# RNase adapter protein RapZ (rapZ), Escherichia coli

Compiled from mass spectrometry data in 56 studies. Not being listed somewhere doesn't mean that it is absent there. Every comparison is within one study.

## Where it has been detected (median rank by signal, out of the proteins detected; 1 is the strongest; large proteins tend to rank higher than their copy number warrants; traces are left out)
* cultured cells (Escherichia coli with Escherichia virus T7); no. 560 of 2700 (1 study)
* cultured cells (Escherichia coli with Piromyces finnis); no. 590 of 1600 (1 study)
* cultured cells; no. 820 of 1900 (49 studies, middle half 650 to 980)
* biofilm; no. 980 of 2100 (2 studies, 860 to 1100)
* cultured cells (Escherichia coli with Escherichia phage hildybeyeler); no. 1100 of 2400 (1 study)
* cultured cells (Escherichia coli with Eggerthella lenta); no. 860 of 1300 (1 study)

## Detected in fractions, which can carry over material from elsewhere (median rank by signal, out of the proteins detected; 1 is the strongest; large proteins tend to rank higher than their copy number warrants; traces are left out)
* cultured cells, soluble high molecular weight fraction; no. 550 of 1800 (1 study)

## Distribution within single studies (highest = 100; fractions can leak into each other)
* fractions of cultured cells: membrane vesicles, gradient fraction 2 100, membrane vesicles, gradient fraction 3 64, membrane vesicles, gradient fraction 4 51, membrane vesicles, gradient fraction 11 50, down to membranes 40

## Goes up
* periplasmic hGH production (OmpA signal peptide) vs empty vector — Escherichia coli W3110 Δrha cells carrying a rhamnose-inducible expression vector, grown in LB — 2.2× (n=3)
* nitroxoline-resistant mutant M10 vs wild type — Escherichia coli ATCC 25922 grown to early stationary phase in Mueller-Hinton broth — 1.8× (n=4)
* EPEC-1 infection (2 h) vs uninfected — human SNU-C5 colorectal cancer cells — 14× (n=2)
* EPEC-2 infection (2 h) vs uninfected — human SNU-C5 colorectal cancer cells — 13× (n=2)
* EPEC-1 TirAA infection (2 h) vs uninfected — human SNU-C5 colorectal cancer cells — 18× (n=2)

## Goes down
* 90 min outgrowth vs stationary phase (0 min) — Escherichia coli K-12 cells growing in LB — quantified only in 0 min (n=2)
* exponential phase vs lag phase — OOPS interphase (protein-RNA adducts) from UV-cross-linked Escherichia coli K-12 DH5α cells grown in M9LB medium — 1.4× (n=3)
* strain LY177 vs strain BW25113, both in glucose — Escherichia coli cells grown in M9 minimal medium — 1.8× (n=3)
* tolC ybjP double deletion vs wild type, exponential phase — Escherichia coli BW25113 cells grown in Mueller Hinton broth, exponential phase — 1.6× (n=3)